# MYO1C, Unconventional myosin-Ic, Homo sapiens (entries 1 to 247 of 1239)

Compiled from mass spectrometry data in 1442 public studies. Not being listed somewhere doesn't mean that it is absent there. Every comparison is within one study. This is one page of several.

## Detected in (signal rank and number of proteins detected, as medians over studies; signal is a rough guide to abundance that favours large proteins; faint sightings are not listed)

• osteoblasts [rank 68 of 7100 (1 study)]
• TIG-3 cells [rank 67 of 6700 (1 study)]
• HBLAK cells [rank 47 of 2400 (1 study)]
• Tig120 fibroblasts [rank 59 of 3500 (1 study)]
• adipocytes [rank 66 of 3700 (2 studies, 38 to 94)]
• HFE145 cells [rank 56 of 2400 (1 study)]
• visceral adipose tissue [rank 59 of 2300 (3 studies, 43 to 240)]
• cervical squamous cell carcinoma cells [rank 100 of 6300 (1 study)]
• CuFi-5 cells [rank 77 of 3700 (1 study)]
• HFFF2 cells [rank 100 of 6700 (1 study)]
• A549 cells (Homo sapiens with Human adenovirus C serotype 5) [rank 98 of 5600 (1 study)]
• kidney tubular epithelial cells [rank 130 of 9200 (1 study)]
• synovial fibroblasts [rank 110 of 6000 (1 study)]
• synovial membrane [rank 120 of 7000 (1 study)]
• mesangial cells [rank 120 of 6800 (1 study)]
• myospheres [rank 73 of 2500 (1 study)]
• iris [rank 79 of 2800 (1 study)]
• SW1710 cells [rank 76 of 2500 (1 study)]
• MRC-5 cells (Homo sapiens with Simian adenovirus Y25 with Severe acute respiratory syndrome coronavirus 2) [rank 120 of 5900 (1 study)]
• valve interstitial cells [rank 140 of 7600 (1 study)]
• liver sinusoidal endothelial cells [rank 140 of 6800 (1 study)]
• MDA-MB-231-LM2 cells [rank 130 of 5600 (1 study)]
• SU.86.86 cells [rank 160 of 7900 (1 study)]
• subcutaneous adipose tissue [rank 97 of 3100 (4 studies, 39 to 190)]
• internal thoracic artery endothelial cells [rank 97 of 3000 (1 study)]
• glomerulus [rank 72 of 1600 (6 studies, 31 to 170)]
• VM-Cub-1 cells [rank 88 of 2400 (1 study)]
• lung fibroblasts on scaffold [rank 36 of 390 (1 study)]
• fibroblasts (Homo sapiens with Human betaherpesvirus 5) [rank 150 of 6900 (1 study)]
• proximal tubular epithelial cells [rank 150 of 6400 (1 study)]
• HFFF-TERT fibroblasts [rank 150 of 6900 (2 studies, 120 to 190)]
• bone marrow mesenchymal stromal cells [rank 130 of 4800 (2 studies, 120 to 140)]
• dermal lymphatic endothelial cells [rank 130 of 4600 (1 study)]
• cancer-associated fibroblasts [rank 160 of 6700 (2 studies, 150 to 160)]
• HFFF-TERT fibroblasts (Homo sapiens with Vaccinia virus) [rank 160 of 6900 (2 studies, 120 to 210)]
• bladder cancer cell lines [rank 140 of 4900 (1 study)]
• WI-38 cells [rank 100 of 2500 (1 study)]
• skeletal muscle myotubes [rank 120 of 3400 (2 studies, 100 to 140)]
• HFF-1 cells (Homo sapiens with Human betaherpesvirus 5) [rank 150 of 5100 (1 study)]
• HFF cells infected with parasites (Toxoplasma gondii with Homo sapiens) [rank 130 of 4000 (1 study)]
• bone marrow stromal stem cells [rank 130 of 3700 (1 study)]
• A549-hACE2 cells [rank 180 of 6700 (1 study)]
• A549-hACE2 cells (Homo sapiens with Severe acute respiratory syndrome coronavirus 2) [rank 180 of 6700 (1 study)]
• HFFF-TERT fibroblasts (Homo sapiens with Human betaherpesvirus 5) [rank 180 of 7000 (2 studies, 100 to 260)]
• mammary gland [rank 68 of 950 (1 study)]
• hepatic stellate cells [rank 180 of 6400 (1 study)]
• HFFF-TERT fibroblasts (Homo sapiens with human cytomegalovirus) [rank 170 of 5800 (1 study)]
• thoracic aorta [rank 190 of 6800 (1 study)]
• SW1990 cells [rank 200 of 7000 (1 study)]
• breast [rank 110 of 2300 (6 studies, 74 to 500)]
• N/TERT-1 keratinocytes [rank 200 of 6900 (1 study)]
• giant cell tumor of bone cells [rank 200 of 7000 (1 study)]
• lung alveoli [rank 100 of 1700 (1 study)]
• Hs 578T cells [rank 180 of 5600 (2 studies, 85 to 280)]
• bone marrow mesenchymal stem cells [rank 160 of 4000 (3 studies, 93 to 950)]
• HUVEC-CS cells [rank 200 of 5900 (1 study)]
• dental pulp stem cells [rank 170 of 4400 (1 study)]
• endothelial cells [rank 130 of 2700 (2 studies, 46 to 220)]
• BJ-5ta cells [rank 210 of 6400 (1 study)]
• CaOV3 cells [rank 190 of 5000 (1 study)]
• brain microvascular endothelial cells [rank 180 of 4900 (5 studies, 160 to 410)]
• KYSE-270 cells [rank 240 of 8300 (1 study)]
• temporal artery [rank 180 of 4200 (1 study)]
• podocytes [rank 140 of 2700 (2 studies, 120 to 160)]
• adipose-derived stem cells [rank 150 of 3100 (1 study)]
• craniopharyngioma [rank 160 of 3600 (1 study)]
• kidney tubulointerstitium [rank 230 of 6800 (1 study)]
• fibroblasts (Homo sapiens with Murine respirovirus) [rank 240 of 7300 (1 study)]
• low-grade serous ovarian cancer cells [rank 160 of 3400 (1 study)]
• pancreatic stroma [rank 210 of 5300 (1 study)]
• brown adipocytes [rank 160 of 3100 (1 study)]
• CHME3 cells [rank 180 of 3800 (1 study)]
• MDA-MB-435 cells [rank 130 of 2000 (1 study)]
• HFFF2 cells (Homo sapiens with Human betaherpesvirus 5) [rank 240 of 6800 (1 study)]
• intracellular in epithelial cells (Pseudomonas aeruginosa with Homo sapiens) [rank 190 of 4200 (1 study)]
• UM-UC-3 cells [rank 190 of 4100 (2 studies, 130 to 250)]
• A549 cells (Homo sapiens with Simian adenovirus Y25 with Severe acute respiratory syndrome coronavirus 2) [rank 240 of 6400 (1 study)]
• fibroblasts [rank 230 of 5700 (6 studies, 120 to 270)]
• mesenchymal stem cells [rank 210 of 4800 (4 studies, 86 to 300)]
• alveoli [rank 110 of 1400 (1 study)]
• placental villi (Homo sapiens with Zika virus) [rank 180 of 3200 (1 study)]
• renal proximal tubular epithelial cells [rank 270 of 7500 (1 study)]
• MKN45 cells [rank 160 of 2400 (1 study)]
• placental villi [rank 180 of 3200 (1 study)]
• renal proximal tubular epithelial cells (Homo sapiens with BK polyomavirus) [rank 280 of 7500 (1 study)]
• umbilical artery [rank 73 of 500 (1 study)]
• 1BR3-hTERT cells [rank 280 of 7400 (1 study)]
• glomeruli [rank 92 of 790 (5 studies, 41 to 130)]
• cartilage chondrocytes [rank 180 of 3100 (1 study)]
• MRC-5 cells [rank 200 of 3500 (3 studies, 110 to 530)]
• MEL202 R625G-DEG cells [rank 300 of 7900 (1 study)]
• SGBS preadipocytes [rank 170 of 2600 (1 study)]
• SCC13 cells [rank 220 of 4400 (1 study)]
• ARPE-19 cells [rank 270 of 6600 (2 studies, 100 to 440)]
• A549 cells (Homo sapiens with Influenza A virus) [rank 320 of 8600 (3 studies, 200 to 520)]
• occipital artery [rank 220 of 4200 (1 study)]
• dermal microvascular endothelial cells [rank 280 of 6700 (2 studies, 160 to 410)]
• skin fibroblasts [rank 220 of 3900 (10 studies, middle half 88 to 420)]
• meibomian gland carcinoma cells [rank 210 of 3800 (1 study)]
• organotypic epidermis [rank 290 of 6700 (1 study)]
• paraganglioma [rank 210 of 3500 (1 study)]
• lung microvascular endothelial cells [rank 240 of 4600 (1 study)]
• foreskin fibroblasts [rank 200 of 3000 (3 studies, 99 to 200)]
• cultured breast cell line [rank 310 of 6900 (1 study)]
• SNU-C5 cells (Homo sapiens with Escherichia coli) [rank 360 of 9100 (1 study)]
• astrocytes (Homo sapiens with Severe acute respiratory syndrome coronavirus 2) [rank 280 of 5600 (1 study)]
• A-498 cells [rank 270 of 5300 (2 studies, 160 to 380)]
• fibroblasts (Homo sapiens with human cytomegalovirus) [rank 310 of 6600 (1 study)]
• DKFZ-BT66 cells [rank 290 of 5700 (1 study)]
• colon submucosa/wall [rank 210 of 3000 (1 study)]
• LS180 cells [rank 410 of 11000 (1 study)]
• myoblasts [rank 200 of 2700 (2 studies, 180 to 230)]
• UPMM2 cells [rank 220 of 3000 (1 study)]
• lymph node perfusate [rank 150 of 1500 (1 study)]
• LNCaP AI cells [rank 330 of 6700 (1 study)]
• A549 cells (Homo sapiens with Influenza B virus) [rank 290 of 5300 (1 study)]
• BJ fibroblasts [rank 200 of 2500 (1 study)]
• RERF-LC-KJ cells [rank 230 of 3300 (1 study)]
• HSMM-C3 cells [rank 260 of 4100 (1 study)]
• A1847 cells [rank 270 of 4400 (1 study)]
• SNU-C5 cells [rank 360 of 8000 (1 study)]
• 1321N1 cells [rank 420 of 11000 (1 study)]
• HUVEC [rank 320 of 6000 (7 studies, 110 to 580)]
• iPSC-derived cardioids [rank 280 of 4600 (1 study)]
• dermis [rank 200 of 2300 (3 studies, 150 to 230)]
• sural nerve [rank 130 of 920 (1 study)]
• U2OS cells [rank 290 of 4800 (20 studies, middle half 230 to 700)]
• myoblasts (Homo sapiens with Zika virus) [rank 240 of 3300 (1 study)]
• BT-549 cells [rank 320 of 5900 (4 studies, 80 to 370)]
• HT-29 cells [rank 360 of 7100 (6 studies, 170 to 580)]
• pancreatic neuroendocrine neoplasm [rank 350 of 7000 (1 study)]
• U251 cells [rank 310 of 5400 (3 studies, 170 to 940)]
• IMR-90 cells [rank 370 of 7500 (1 study)]
• blood outgrowth endothelial cells [rank 390 of 8300 (1 study)]
• infrarenal aorta [rank 210 of 2300 (1 study)]
• UPMD2 cells [rank 240 of 3200 (1 study)]
• astrocytes (Homo sapiens with Human immunodeficiency virus 1 with Severe acute respiratory syndrome coronavirus 2) [rank 320 of 5600 (1 study)]
• HLE-B3 cells [rank 300 of 4600 (1 study)]
• myotubes [rank 220 of 2500 (3 studies, 170 to 560)]
• tumor [rank 350 of 6200 (1 study)]
• peritoneum [rank 79 of 320 (1 study)]
• ovarian clear cell carcinoma cells [rank 340 of 6100 (1 study)]
• kidney endothelial cells [rank 410 of 8500 (1 study)]
• pericytes [rank 360 of 6500 (1 study)]
• lung endothelial cells [rank 410 of 8500 (1 study)]
• GP2d cells [rank 350 of 6200 (1 study)]
• testis [rank 280 of 3900 (2 studies, 240 to 320)]
• trigeminal ganglion [rank 220 of 2300 (1 study)]
• dermal fibroblasts [rank 340 of 5300 (10 studies, middle half 250 to 490)]
• endothelial colony forming cells [rank 420 of 8300 (1 study)]
• bone marrow stromal cells [rank 250 of 2800 (2 studies, 240 to 260)]
• C-28/I2 cells [rank 290 of 3800 (1 study)]
• cardiac endothelial cells [rank 430 of 8400 (1 study)]
• coronary artery smooth muscle cells [rank 280 of 3600 (2 studies, 260 to 300)]
• tonsil [rank 330 of 5000 (1 study)]
• KURAMOCHI cells [rank 330 of 5100 (1 study)]
• stem cell-derived cardiomyocyte aggregates [rank 300 of 4000 (1 study)]
• iPSC-derived endothelial cells [rank 390 of 6700 (1 study)]
• lung [rank 270 of 3200 (10 studies, middle half 150 to 420)]
• appendix [rank 220 of 2000 (1 study)]
• A549 cells (Homo sapiens with Severe acute respiratory syndrome coronavirus 2) [rank 310 of 4100 (4 studies, 170 to 590)]
• GAMG cells [rank 410 of 7000 (2 studies, 330 to 480)]
• glioblastoma cells [rank 400 of 6800 (4 studies, 190 to 1800)]
• right atrium [rank 350 of 5200 (2 studies, 220 to 480)]
• NUGC-4 cells [rank 240 of 2300 (1 study)]
• HFF-1 cells [rank 340 of 4700 (4 studies, 120 to 460)]
• placenta barrier model [rank 420 of 7000 (1 study)]
• SK-N-SH cells [rank 290 of 3300 (1 study)]
• kidney cortex [rank 340 of 4600 (2 studies, 210 to 480)]
• metastatic tumor [rank 230 of 2100 (1 study)]
• coronary artery endothelial cells [rank 320 of 3900 (4 studies, 79 to 1400)]
• SK-N-SH cells (Homo sapiens with West Nile virus) [rank 290 of 3200 (1 study)]
• HCCLM3 cells [rank 400 of 5800 (1 study)]
• exocrine pancreas parenchyma [rank 400 of 5900 (1 study)]
• liver endothelial cells [rank 480 of 8400 (1 study)]
• fibroblastic foci [rank 230 of 2000 (2 studies, 180 to 290)]
• HaCaT cells (Homo sapiens with Human alphaherpesvirus 1) [rank 400 of 5800 (1 study)]
• astrocytes [rank 330 of 4000 (3 studies, 170 to 720)]
• aortic endothelial cells [rank 410 of 6100 (2 studies, 240 to 580)]
• colon mucosa [rank 320 of 3700 (4 studies, 190 to 450)]
• SK-N-SH cells (Homo sapiens with Japanese encephalitis virus) [rank 300 of 3200 (1 study)]
• AsPC-1 cells [rank 330 of 4000 (3 studies, 180 to 350)]
• A549 cells [rank 420 of 6200 (31 studies, middle half 320 to 600)]
• OVCAR-8 cells [rank 420 of 6000 (3 studies, 90 to 450)]
• HFF-1 cells (Homo sapiens with Monkeypox virus) [rank 300 of 3000 (1 study)]
• SNU-423 cells [rank 440 of 6600 (1 study)]
• NCI-H838 cells [rank 300 of 3100 (1 study)]
• luminal progenitor cells [rank 420 of 5800 (1 study)]
• pleura [rank 410 of 5500 (1 study)]
• hTERT RPE-1 cells [rank 460 of 7100 (3 studies, 160 to 780)]
• NCI-H1568 cells [rank 460 of 7200 (1 study)]
• gingival fibroblasts (Homo sapiens with Human alphaherpesvirus 1) [rank 400 of 5200 (1 study)]
• skull bone marrow [rank 370 of 4300 (1 study)]
• WM239A cells [rank 470 of 7200 (1 study)]
• left atrial appendage [rank 260 of 2200 (1 study)]
• adrenal medulla [rank 280 of 2400 (1 study)]
• BLM cells [rank 500 of 7700 (1 study)]
• kidney tubules [rank 400 of 5000 (1 study)]
• AC16 cells (Homo sapiens with Severe acute respiratory syndrome coronavirus 2) [rank 380 of 4400 (1 study)]
• SK-MEL-28 cells [rank 490 of 7000 (2 studies, 430 to 540)]
• osteosarcoma cells [rank 500 of 7100 (1 study)]
• enteroids [rank 470 of 6300 (1 study)]
• intestinal epithelial cell monolayers [rank 440 of 5500 (1 study)]
• brain endothelial cells [rank 540 of 8500 (1 study)]
• nasal mucosa [rank 290 of 2400 (2 studies, 180 to 400)]
• BT-20 cells [rank 460 of 6000 (2 studies, 150 to 770)]
• articular chondrocytes [rank 380 of 4000 (2 studies, 260 to 490)]
• QH cells [rank 360 of 3500 (1 study)]
• colon [rank 390 of 4300 (9 studies, middle half 300 to 420)]
• DKFZ-BT40 cells [rank 450 of 5600 (1 study)]
• lentoid bodies [rank 560 of 8700 (1 study)]
• TT cells [rank 540 of 8100 (1 study)]
• urothelial cells (Homo sapiens with BK polyomavirus) [rank 530 of 7500 (1 study)]
• umbilical vein endothelial cells [rank 390 of 4100 (6 studies, 120 to 730)]
• glioma stem cells [rank 520 of 7000 (3 studies, 330 to 2300)]
• urothelial cells [rank 530 of 7500 (1 study)]
• carotid atherosclerotic plaque [rank 340 of 3000 (2 studies, 250 to 440)]
• urinary bladder [rank 350 of 3100 (2 studies, 120 to 570)]
• H4 cells [rank 450 of 5100 (1 study)]
• liver spheroids [rank 380 of 3700 (2 studies, 350 to 420)]
• olfactory mucosa [rank 360 of 3300 (1 study)]
• femoral artery [rank 380 of 3600 (1 study)]
• ovarian carcinoma [rank 420 of 4400 (1 study)]
• pancreatic tumor stroma [rank 280 of 1900 (1 study)]
• SK-OV-3 cells [rank 420 of 4400 (4 studies, 220 to 590)]
• SK-HEP-1 cells [rank 390 of 3600 (1 study)]
• cultured cancer cells [rank 590 of 8300 (1 study)]
• UPMM3 cells [rank 370 of 3200 (1 study)]
• glioblastoma stem cells [rank 360 of 2900 (2 studies, 170 to 540)]
• 143B cells [rank 440 of 4500 (1 study)]
• pancreatic tumor [rank 470 of 5100 (4 studies, 200 to 710)]
• Hep3B2.1-7 cells [rank 540 of 6600 (1 study)]
• DU145 cells [rank 520 of 6200 (2 studies, 440 to 600)]
• ACHN cells [rank 390 of 3400 (1 study)]
• HMC3 cells [rank 600 of 8100 (2 studies, 450 to 750)]
• Calu-3 cells (Homo sapiens with Severe acute respiratory syndrome coronavirus 2) [rank 580 of 7400 (4 studies, 430 to 1000)]
• hCMEC/D3 cells [rank 500 of 5500 (2 studies, 250 to 750)]
• mitral valve [rank 290 of 1900 (2 studies, 96 to 490)]
• pancreas [rank 400 of 3600 (6 studies, 290 to 680)]
• ECRF24 cells [rank 390 of 3300 (1 study)]
• gastric tumor stroma [rank 270 of 1500 (1 study)]
• RC-K8 cells [rank 600 of 7800 (1 study)]
• thyroid gland [rank 430 of 4000 (3 studies, 350 to 450)]
• SW480 cells [rank 560 of 6700 (8 studies, middle half 490 to 750)]
• MCF7-TR cells [rank 380 of 3100 (1 study)]
• bronchial epithelial cells (Homo sapiens with Severe acute respiratory syndrome-related coronavirus) [rank 510 of 5400 (1 study)]
• bronchial epithelial cells (Homo sapiens with Severe acute respiratory syndrome coronavirus 2) [rank 510 of 5400 (1 study)]